Title: Lipids imaged across whole coronal brain sections of young female APOE3 knock-in mice

Coronal sections near the hippocampus were taken from 3-month-old female mice in which mouse Apoe is replaced by the human APOE3 allele, the common risk-neutral variant. The sections were imaged by MALDI mass spectrometry, and signal was averaged over the whole section. These animals do not carry the 5XFAD amyloid transgenes and serve as the young reference group for comparisons with APOE4, aging and amyloid pathology.

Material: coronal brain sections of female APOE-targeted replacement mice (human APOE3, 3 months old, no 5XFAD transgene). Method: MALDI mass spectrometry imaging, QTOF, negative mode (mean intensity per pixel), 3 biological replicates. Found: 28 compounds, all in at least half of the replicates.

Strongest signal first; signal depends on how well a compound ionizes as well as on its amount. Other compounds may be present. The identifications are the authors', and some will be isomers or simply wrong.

• GalCer 18:1;O2/24:1
• PC 18:1_16:0
• PC 18:2_16:0
• PC 16:0/16:0
• PC 18:0/18:1
• SM 18:1;O2/18:0
• PC 18:0_16:0
• PC 16:0/18:2
• GalCer 18:1;O2/22:0
• GalCer 18:1;O2/18:0
• GalCer 18:1;O2/24:0
• PC 18:0_18:2
• PC 16:0_18:2
• PC 18:1_18:2
• PC 16:0_18:1
• GalCer 18:1;O2/24:1;O
• PC 18:1_18:3
• LPC 16:0
• PC 16:0/16:1
• TG 16:0_18:1_18:2
• TG 16:0_20:4_18:1
• Cholesterol
• LPC 18:1
• PC 16:0/14:1
• SM 18:1;O2/16:0
• PC 14:0_16:1
• LPC 18:2
• Hydroxycholesterol

Phosphatidylcholines and galactosylceramides lead the list, and the most intense galactosylceramide carries a 24:1 (nervonic) chain, which is typical of myelin. MALDI signal depends strongly on how readily each lipid ionizes, so ranks across lipid classes are not a guide to their relative amounts. Entries with the same fatty acid composition probably correspond to different ions or annotations of very similar species, not to resolved isomers.